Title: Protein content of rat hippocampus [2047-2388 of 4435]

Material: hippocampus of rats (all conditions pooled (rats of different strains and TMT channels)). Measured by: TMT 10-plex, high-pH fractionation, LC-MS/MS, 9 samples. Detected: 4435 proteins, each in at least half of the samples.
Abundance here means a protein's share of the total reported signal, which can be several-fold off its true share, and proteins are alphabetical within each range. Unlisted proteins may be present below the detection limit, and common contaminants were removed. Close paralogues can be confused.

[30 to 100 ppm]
Symbol,Accession
A0A0G2JUZ5,A0A0G2JUZ5
Abcb9,Q9QYJ4
Abcd3,P16970
Abcf1,Q6MG08
Acaa1a/Acaa1b,P21775
Ache,P37136
Adgrb1,C0HL12
Adpgk,G3V784
Ago2,Q9QZ81
Agpat1,Q6MG85
Agt,P01015
Ahsg,P24090
Aifm1,Q9JM53
Aimp1,Q4G079
Ak2,P29410
Akt1,P47196
Apmap,Q7TP48
Apod,P23593
Arfgef2,Q7TSU1
Arhgap23,F1M2D4
Arhgap26,D3ZMS4
Arhgef11,Q9ES67
Arhgef12,D3ZYR0
Armc10,B1WBW4
Atat1,Q6MG11
Atcay,Q1M168
Atl2,F1LQ09
Atp13a1,G3V7I3
Atp2c1,Q64566
Atxn2,F1M049
Bcs1l,Q5XIM0
Bnip1,Q8VHI8
Brsk2,D3ZML2
C2cd4c,D3ZLU0
Cacna1b,Q02294
Cadps2,F1LWT1
Calcoco1,Q66HR5
Camsap1,D3Z8E6
Camsap3,D3ZXQ2
Carm1,D3ZEG8
Cbr1,P47727
Cbx3,Q5RJK5
Ccdc177,D4A8V2
Ccdc22,P86182
Ccdc25,D4AAU6
Ccdc92,D3ZBX9
Ccsap,D3ZZM9
Cd151,Q9QZA6
Cd48,P10252
Cdk5rap3,Q9JLH7
Cdkl5,E2E1S0
Cds2,Q91XU8
Chd4,E9PU01
Chgb,O35314
Chid1,A0JPQ9
Clec2l,Q0ZCA7
Clstn3,Q8R553
Cmc4,A0A0G2K2W2
Col1a2,P02466
Col4a1,F1MA59
Cope,G3V8Q1
Cops8,Q6P4Z9
Coro2a,A0A0G2QC56
Cox6a1,P10818
Cox7a2,P35171
Cpt2,P18886
Crip2,P36201
Crtac1,F1LQP7
Cryzl1,Q5XI39
Dag1,F1M8K0
Dagla,Q5YLM1
Dbt,B2GV15
Dctn6,D4ADD8
Ddhd1,Q3ZAU5
Dennd1a,F1M241
Dgkq,D3ZEY4
Dgkz,O08560
Dhrs7b,Q5RJY4
Dnaja3,A0A0G2K5E4
Dnajb2,B2RYA8
Dnajc13,D3ZN27
Dnajc3,Q9R0T3
Dnajc8,Q642C0
Dnal1,A0A096MJZ0
Dpp8,D3ZHQ1
Dr1,Q5XI68
Edc4,Q3ZAV8
Eef1d,Q68FR9
Eif4e,P63074
Emb,O88775
Emc8,Q5FVL2
Epha7,P54759
Ephx1,P07687
Erc1,Q811U3
Erh,B2RYQ5
Ermn,Q5RJL0
Esyt1,Q9Z1X1
Etf1,Q5U2Q7
Evl,O08719
Ewsr1,A0A0G2K850
Fam136a,B0BN94
Fam171a2,D3ZT47
Fbxo3,D4ABP9
Fbxo41,A0A0G2K9A9
Fgf12/Fgf14,P61150
Fkbp5,Q5U2T9
Fmnl2,A0A0G2K132
Fxr2,B1H2A6
Fyn,Q62844
G3bp1,D3ZYS7
G3bp2,Q6AY21
Gabra2,P23576
Galk1,Q5RKH2
Gart,G3V918
Gas7,O55148
Gcdh,D3ZT90
Gclm,P48508
Gid8,Q6YDN8
Glrx5,D4ADD7
Gmds,Q3MHS7
Gng13,G3V8Y0
Gng4,M0R809
Gng5,P63219
Gng7,P43425
Grid1,Q62640
Gsk3a,P18265
Gtf2i,Q5U2Y1
Gucy1a2,Q9WVI4
Gys1,A2RRU1
Hacd3,D4ABI7
Hace1,D3ZBM7
Hapln2,Q9ESM2
Hars2,F1M9C9
Herc1,A0A0G2JTT6
Hid1,D4A0C3
Hook3,Q7TQ77
Hsd17b8,Q6MGB5
Hspb1,P42930
Idi1,O35760
Ighm,F1LPW0
Igsf21,M0RAS4
Ilf2,Q7TP98
Ipcef1,Q80VL0
Ipo4,D4A2D7
Isca1,Q80W96
Itgb8,A0A0G2JVU1
Itih3,Q63416
Itm2b,Q5XIE8
Itsn2,M0R7A6
Kctd4,D3ZXL9
Khdrbs1,Q91V33
Kiaa1549,D3Z9D0
Kif3a,F1LQZ3
Kifbp,Q4G074
Kndc1,D4A8Q2
Kpna1/Kpna5,P83953
Lactb,D3ZFJ6
Lamp1,P14562
Lhpp,Q5I0D5
Lpgat1l1,Q6TXI6
Lrrc40,G3V7I7
Lrrc8a,Q4V8I7
Lrrtm2,D4A7P2
Lsm4,D4A2C6
Luc7l2,B2RYP6
Luc7l3,D3ZFB2
Lzic,Q5PQN7
Magi1,Q4L1J4
Manf,P0C5H9
Map1,P01048
Map3k20,D4AE17
Map7,A0A0G2KB52
Map7d1,D4A644
Mapk9,P49186
Mark1,O08678
Matn4,D3ZMS3
Mecp2,Q00566
Mgst3,D4ADS4
Mical3,D3ZGN7
Mien1,D3ZSU7
Mlycd,Q920F5
Mob4,Q9QYW3
Mpi,Q68FX1
Mpped2,B1WBP0
Msra,Q923M1
Mtch1,B0BN30
Mtdh,Q9Z1W6
Mtfr1l,Q5XII9
Mtmr2,D3ZA31
Mtss2,D4A3S6
Mug1,Q03626
Mx3/Mx2,P18590
Myg1,Q641W2
Naa35,Q6DKG0
Nampt,Q80Z29
Nav1,F1M031
Nckipsd,D3ZWX4
Ndufb4,F1LPG5
Nectin1,F1LNP8
Nek7,D3ZBE5
Nenf,Q6IUR5
Nfs1,Q99P39
Nhlrc2,D3ZLM5
Nolc1,P41777
Nrxn2,Q63374
Ntrk3,Q03351
Nudcd2,Q5M823
Nudt3,Q566C7
Nudt9,Q5XIG0
Nup93,Q66HC5
Oscp1,Q4QQS3
Otulin,B0BMY6
P01835,P01835
P33monox,Q5U2R6
Pak6,D3ZQ51
Pam16,D3ZZV1
Pank4,Q923S8
Pcdh9,F1LS01
Pdlim5,Q62920
Pdpk1,O55173
Pdpr,D3ZXA6
Pecr,Q9WVK3
Pet112l,M0R4L6
Pgam5,Q562B5
Pgap1,Q765A7
Pgrmc2,Q5XIU9
Pi4k2a,Q99M64
Pkp2,F1M7L9
Plcg1,P10686
Plpbp,D3ZCA0
Plxnb2,D3ZQ57
Pnn,D3ZAY8
Pnpla8,D3ZRC4
Poldip2,E9PT51
Por,P00388
Ppp1r12c,A0A0G2K4R1
Ppt1,P45479
Prex1,D3ZS72
Prkaa1,P54645
Prkag2,A0A140UHX4
Prkar1b,P81377
Prodh,F1MAR6
Prrt3,D3ZWQ0
Ptk2,O35346
Ptprg,F1LP13
Ptprj,E9PTB7
Pum1,D3Z8L5
Q5U2Q3,Q5U2Q3
Qng1,F7FM32
Rab5c,B0BNK1
Rab6b,A0A0G2JT78
Ralb,P36860
Ranbp2,M0R3M4
Ranbp3,M0R920
Rasa1,P50904
Rasgrp1,Q9R1K8
Rbbp9,O88350
Rbm14,M0R9Q1
Rbmx,Q4V898
Rbsn,D3ZL11
Rftn2,D3ZII1
Rims2,Q9JIS1
Rnmt,Q5U2U7
Rpl10a,P62907
Rpl27a,P18445
Rpl38,P63174
Rps21,P05765
Rps6ka5,A0A0G2K366
Rraga,Q63486
Rsu1,D4A8F2
Sacs,D4A1D3
Sar1b,Q5HZY2
Scyl2,D4A1Y0
Serpina3l,P05544
Sf3a1,D3ZQM0
Sh3bgrl2,A0A0G2K8I0
Shisa7,D3ZPJ0
Slc17a6,Q9JI12
Slc25a42,P0C546
Slc2a13,Q921A2
Slmap,P0C219
Smc1a,Q9Z1M9
Snrpb/Snrpn,P17136
Snrpg,B5DEP7
Sntb1,D3ZWC6
Spata2L,D4A9H7
Srm,Q99MI5
Srp54,Q6AYB5
Srp68,B2RYI2
Srsf10,Q4KM38
Srsf7,D4A720
Stambp,Q8R424
Strip1,G3V8E2
Stx6,Q63635
Stx7,O70257
Syap1,F7F350
Syngr3,D4ABK1
Synrg,Q9JKC9
Syt7,Q62747
Tars3,Q5XI17
Tbc1d10b,D3ZSY8
Tbc1d17,B1H264
Tbce,Q5FVQ9
Tbcel,Q5PQJ7
Tecr,Q64232
Tfrc,Q99376
Tiam1,D3ZWV8
Timm13,P62076
Timm9,Q9WV97
Tmeff2,D3ZRB9
Tmod1,P70567
Tnpo1,F1LQP9
Tnpo2,D3ZER6
Tomm22,Q75Q41
Tomm40,Q75Q40
Tonsl,D4A615
Top1,Q9WUL0
Tp53bp1,F1M842
Tprg1l,A8WCF8
Traf3,D3Z9G0
Trappc9,E9PU02
Ttc9,D3ZS76
Tuba8,Q6AY56
Txndc12,Q498E0
Txndc5,D3ZZC1
U2surp,D4A4B4
Ubap2l,A0A0G2JYC6
Ube2q1,B2GV55
Ube3a,A0A0G2JTH7
Ubl4a,B2GV38
Ufd1,Q9ES53
Uqcc2,B5DFN3
Usp24,F1LSM0
Vamp7,Q9JHW5
Vat1l,M0R3N4
Vps11,D3ZTB4
Vps16,Q642A9
Vps18,B5DFJ4
Vps28,B5DEN9
Wnk2,D3ZMJ7
Zer1,F1LQI6
Zfp207,Q498C9